# Os01g0531500, Os01g0531500 protein, Oryza sativa

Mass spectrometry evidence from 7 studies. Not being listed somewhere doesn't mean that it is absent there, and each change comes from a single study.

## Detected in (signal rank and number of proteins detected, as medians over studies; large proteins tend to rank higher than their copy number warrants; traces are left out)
shoot | no. 180 of 4300 (1 study)
shoot (Oryza sativa with Rhizoctonia solani) | no. 180 of 4300 (1 study)
cultured cells | no. 270 of 1900 (1 study)
seedling | no. 470 of 4200 (1 study)
leaf (Oryza sativa with Schizotetranychus oryzae) | no. 240 of 510 (1 study)
leaf | no. 730 of 3700 (4 studies, 280 to 2000)

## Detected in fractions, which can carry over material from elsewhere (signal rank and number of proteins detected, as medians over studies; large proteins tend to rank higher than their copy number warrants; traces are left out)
shoot, extracellular vesicles | no. 650 of 3900 (1 study)
shoot, extracellular vesicles (Oryza sativa with Rhizoctonia solani) | no. 670 of 3300 (1 study)